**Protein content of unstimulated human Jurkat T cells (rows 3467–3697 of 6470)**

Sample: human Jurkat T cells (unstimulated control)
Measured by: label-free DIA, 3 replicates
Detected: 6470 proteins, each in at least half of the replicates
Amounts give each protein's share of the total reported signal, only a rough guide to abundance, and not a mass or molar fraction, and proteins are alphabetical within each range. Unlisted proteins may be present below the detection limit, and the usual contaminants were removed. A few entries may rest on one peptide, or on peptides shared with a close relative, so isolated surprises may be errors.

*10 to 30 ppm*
symbol,protein_name
AATF,Protein AATF
ADO,2-aminoethanethiol dioxygenase
ALDH4A1,"Delta-1-pyrroline-5-carboxylate dehydrogenase, mitochondrial"
ANAPC4,Anaphase-promoting complex subunit 4
ANKHD1,Ankyrin repeat and KH domain-containing protein 1
APOL2,Apolipoprotein L2
ARHGAP19,Rho GTPase-activating protein 19
ARHGAP27,Rho GTPase-activating protein 27
ARHGEF18,Rho guanine nucleotide exchange factor 18
ARL6IP4,ADP-ribosylation factor-like protein 6-interacting protein 4
ASPSCR1,Tether containing UBX domain for GLUT4
ASS1,Argininosuccinate synthase
ATP6AP1,V-type proton ATPase subunit S1
ATP6V1F,V-type proton ATPase subunit F
BET1,BET1 homolog
BMP2K,BMP-2-inducible protein kinase
BORCS6,BLOC-1-related complex subunit 6
BRD1,Bromodomain-containing protein 1
BUD23,18S rRNA (guanine-N(7))-methyltransferase
C11orf68,UPF0696 protein C11orf68
C19orf25,UPF0449 protein C19orf25
C1D,Nuclear nucleic acid-binding protein C1D
CARD11,Caspase recruitment domain-containing protein 11
CASKIN2/LSM7,Caskin-2
CASP6,Caspase-6
CASP8AP2,CASP8-associated protein 2
CAST,Calpastatin
CCDC117,Coiled-coil domain-containing protein 117
CCDC22,Coiled-coil domain-containing protein 22
CCDC93,Coiled-coil domain-containing protein 93
CD7,T-cell antigen CD7
CDAN1,Codanin-1
CDIPT,CDP-diacylglycerol--inositol 3-phosphatidyltransferase
CEBPZ,CCAAT/enhancer-binding protein zeta
CENPH,Centromere protein H
CEP131,Centrosomal protein of 131 kDa
CHD8,Chromodomain-helicase-DNA-binding protein 8
CIP2A,Protein CIP2A
CKAP2,Cytoskeleton-associated protein 2
CLCN3,H(+)/Cl(-) exchange transporter 3
COL4A1,Collagen alpha-1(IV) chain
COMMD6,COMM domain-containing protein 6
CSNK1E,Casein kinase I isoform epsilon
CUX1,Homeobox protein cut-like 1
CXXC1,CXXC-type zinc finger protein 1
CYSTM1,Cysteine-rich and transmembrane domain-containing protein 1
DCAF8,DDB1- and CUL4-associated factor 8
DDA1,DET1- and DDB1-associated protein 1
DECR2,"Peroxisomal 2,4-dienoyl-CoA reductase [(3E)-enoyl-CoA-producing]"
DHX29,ATP-dependent RNA helicase DHX29
DHX33,ATP-dependent RNA helicase DHX33
DHX38,Pre-mRNA-splicing factor ATP-dependent RNA helicase PRP16
DIDO1,Death-inducer obliterator 1
DNAJC17,DnaJ homolog subfamily C member 17
DPAGT1,UDP-N-acetylglucosamine--dolichyl-phosphate N-acetylglucosaminephosphotransferase
DPY19L1,Protein C-mannosyl-transferase DPY19L1
DSN1,Kinetochore-associated protein DSN1 homolog
DYRK1A/DYRK1B,Dual specificity tyrosine-phosphorylation-regulated kinase 1A
EAPP,E2F-associated phosphoprotein
EEF1AKMT1,EEF1A lysine methyltransferase 1
EIF2B4,Translation initiation factor eIF2B subunit delta
EIF2D,Eukaryotic translation initiation factor 2D
ELMOD2,ELMO domain-containing protein 2
ETFDH,"Electron transfer flavoprotein-ubiquinone oxidoreductase, mitochondrial"
EXOC2,Exocyst complex component 2
EXOC8,Exocyst complex component 8
FAM118B,Protein FAM118B
FAM91A1,Protein FAM91A1
FGFR1OP2,FGFR1 oncogene partner 2
FLOT2,Flotillin-2
FOCAD,Focadhesin
FUNDC2,FUN14 domain-containing protein 2
FXN,"Frataxin, mitochondrial"
GET1,Guided entry of tail-anchored proteins factor 1
GGA2,ADP-ribosylation factor-binding protein GGA2
GID8,Glucose-induced degradation protein 8 homolog
GINS3,DNA replication complex GINS protein PSF3
GMNN,Geminin
GMPPA,Mannose-1-phosphate guanylyltransferase regulatory subunit alpha
GNA15,Guanine nucleotide-binding protein subunit alpha-15
GPN1,GPN-loop GTPase 1
GTF2H2/GTF2H2C,General transcription factor IIH subunit 2
GTF3C5,General transcription factor 3C polypeptide 5
HDAC6,Protein deacetylase HDAC6
HDHD3,Haloacid dehalogenase-like hydrolase domain-containing protein 3
HIF1AN,Hypoxia-inducible factor 1-alpha inhibitor
HMCES,Abasic site processing protein HMCES
IGLL1,Immunoglobulin lambda-like polypeptide 1
ING4,Inhibitor of growth protein 4
INTS10,Integrator complex subunit 10
INTS4,Integrator complex subunit 4
ISCA2,"Iron-sulfur cluster assembly 2 homolog, mitochondrial"
KEAP1,Kelch-like ECH-associated protein 1
KIF20A,Kinesin-like protein KIF20A
KIFBP,KIF-binding protein
LAMP3,Lysosome-associated membrane glycoprotein 3
LPP,Lipoma-preferred partner
LSAMP,Limbic system-associated membrane protein
LSM14B,Protein LSM14 homolog B
MED21,Mediator of RNA polymerase II transcription subunit 21
MED6,Mediator of RNA polymerase II transcription subunit 6
METAP2,Methionine aminopeptidase 2
METTL1,tRNA (guanine-N(7)-)-methyltransferase
MRPL23,Large ribosomal subunit protein uL23m
MSL2,E3 ubiquitin-protein ligase MSL2
MSTO1,Protein misato homolog 1
MTCH1,Mitochondrial carrier homolog 1
MVK,Mevalonate kinase
NAA35,"N-alpha-acetyltransferase 35, NatC auxiliary subunit"
NARS2,Asparaginyl-tRNA synthetase
NCK2/NCK1,Cytoplasmic protein NCK2
NDUFB3,NADH dehydrogenase [ubiquinone] 1 beta subcomplex subunit 3
NDUFB8,"NADH dehydrogenase [ubiquinone] 1 beta subcomplex subunit 8, mitochondrial"
NEDD1,Protein NEDD1
NFKBIB,NF-kappa-B inhibitor beta
NFS1,Cysteine desulfurase
NIF3L1,NIF3-like protein 1
NIFK,MKI67 FHA domain-interacting nucleolar phosphoprotein
NOL9,Polynucleotide 5'-hydroxyl-kinase NOL9
NSL1,Kinetochore-associated protein NSL1 homolog
NSMCE4A,Non-structural maintenance of chromosomes element 4 homolog A
NSUN4,5-cytosine rRNA methyltransferase NSUN4
NUDT16L1,Tudor-interacting repair regulator protein
ORC3,Origin recognition complex subunit 3
OSBPL9,Oxysterol-binding protein-related protein 9
PAK1IP1,p21-activated protein kinase-interacting protein 1
PANK2,"Pantothenate kinase 2, mitochondrial"
PARG,Poly(ADP-ribose) glycohydrolase
PARP12,Protein mono-ADP-ribosyltransferase PARP12
PDHX,"Pyruvate dehydrogenase protein X component, mitochondrial"
PDK3,"[Pyruvate dehydrogenase (acetyl-transferring)] kinase isozyme 3, mitochondrial"
PELP1,"Proline-, glutamic acid- and leucine-rich protein 1"
PEX16,Peroxisomal membrane protein PEX16
PEX5,Peroxisomal targeting signal 1 receptor
PFKFB2/PFKFB3,"6-phosphofructo-2-kinase/fructose-2,6-bisphosphatase 2"
PHF10,PHD finger protein 10
PIH1D1,PIH1 domain-containing protein 1
POLR3A,DNA-directed RNA polymerase III subunit RPC1
PPP1R9B,Neurabin-2
PPP4R1,Serine/threonine-protein phosphatase 4 regulatory subunit 1
PPP6R2,Serine/threonine-protein phosphatase 6 regulatory subunit 2
PSMB10,Proteasome subunit beta type-10
PTK2/PTK2B,Focal adhesion kinase 1
PTK7,Inactive tyrosine-protein kinase 7
PUDP,Pseudouridine-5'-phosphatase
RAB33B,Ras-related protein Rab-33B
RAB3GAP1,Rab3 GTPase-activating protein catalytic subunit
RAB9A/RAB9B,Ras-related protein Rab-9A
RABGAP1,Rab GTPase-activating protein 1
RABIF,Guanine nucleotide exchange factor MSS4
RAF1/ARAF/BRAF,RAF proto-oncogene serine/threonine-protein kinase
RBM26/RBM27,RNA-binding protein 26
RBM28,RNA-binding protein 28
RDX,Radixin
REPIN1,DNA-binding protein REPIN1
RER1,Protein RER1
RFK,Riboflavin kinase
RGS14,Regulator of G-protein signaling 14
S100A10,Protein S100-A10
SAP30,Histone deacetylase complex subunit SAP30
SCAF11,Protein SCAF11
SCFD2,Sec1 family domain-containing protein 2
SEL1L,Protein sel-1 homolog 1
SEMA4D,Semaphorin-4D
SENP3,Sentrin-specific protease 3
SEPHS2,"Selenide, water dikinase 2"
SEPTIN3,Neuronal-specific septin-3
SERPINH1,Serpin H1
SF3A2,Splicing factor 3A subunit 2
SGPP1,Sphingosine-1-phosphate phosphatase 1
SH3GLB2,Endophilin-B2
SKA3,Spindle and kinetochore-associated protein 3
SLC27A4,Long-chain fatty acid transport protein 4
SLC38A2,Sodium-coupled neutral amino acid symporter 2
SLC39A10,Zinc transporter ZIP10
SLC39A11,Zinc transporter ZIP11
SMC5,Structural maintenance of chromosomes protein 5
SMURF1,E3 ubiquitin-protein ligase SMURF1
SNX9,Sorting nexin-9
SPAG7,Sperm-associated antigen 7
SPEN,Msx2-interacting protein
SPG11,Spatacsin
SPG21,Maspardin
SPR,Sepiapterin reductase
SRC,Proto-oncogene tyrosine-protein kinase Src
SRP19,Signal recognition particle 19 kDa protein
STK10/SLK,Serine/threonine-protein kinase 10
STK24,Serine/threonine-protein kinase 24
STX17,Syntaxin-17
SV2A,Synaptic vesicle glycoprotein 2A
SYT4,Synaptotagmin-4
TAF6L,TAF6-like RNA polymerase II p300/CBP-associated factor-associated factor 65 kDa subunit 6L
TBC1D10A,TBC1 domain family member 10A
TBC1D13,TBC1 domain family member 13
TERF2,Telomeric repeat-binding factor 2
TEX264,Testis-expressed protein 264
TFCP2,Alpha-globin transcription factor CP2
TIPIN,TIMELESS-interacting protein
TKFC,Triokinase/FMN cyclase
TLE5,TLE family member 5
TLK2,Serine/threonine-protein kinase tousled-like 2
TOMM40,Mitochondrial import receptor subunit TOM40 homolog
TOR1AIP2,Torsin-1A-interacting protein 2
TRAPPC6A,Trafficking protein particle complex subunit 6A
TRIP12,E3 ubiquitin-protein ligase TRIP12
TRMT1,tRNA (guanine(26)-N(2))-dimethyltransferase
TRMT5,tRNA (guanine(37)-N(1))-methyltransferase
UBAP2,Ubiquitin-associated protein 2
UBE2Z,Ubiquitin-conjugating enzyme E2 Z
UBE4B,Ubiquitin conjugation factor E4 B
UBFD1,Ubiquitin domain-containing protein UBFD1
UBQLN1,Ubiquilin-1
UPF2,Regulator of nonsense transcripts 2
UQCC1,Ubiquinol-cytochrome c reductase complex assembly factor 1
UQCC2,Ubiquinol-cytochrome c reductase complex assembly factor 2
USF1,Upstream stimulatory factor 1
USP13,Ubiquitin carboxyl-terminal hydrolase 13
USP15,Ubiquitin carboxyl-terminal hydrolase 15
VPS51,Vacuolar protein sorting-associated protein 51 homolog
VPS52,Vacuolar protein sorting-associated protein 52 homolog
WAPL,Wings apart-like protein homolog
WASHC2A,WASH complex subunit 2A
WBP4,WW domain-binding protein 4
WDR83,WD repeat domain-containing protein 83
WDR91,WD repeat-containing protein 91
WRN,Bifunctional 3'-5' exonuclease/ATP-dependent helicase WRN
XPO6,Exportin-6
YIPF5,Protein YIPF5
ZFP91,E3 ubiquitin-protein ligase ZFP91
ZMYM2,Zinc finger MYM-type protein 2
ZNF219,Zinc finger protein 219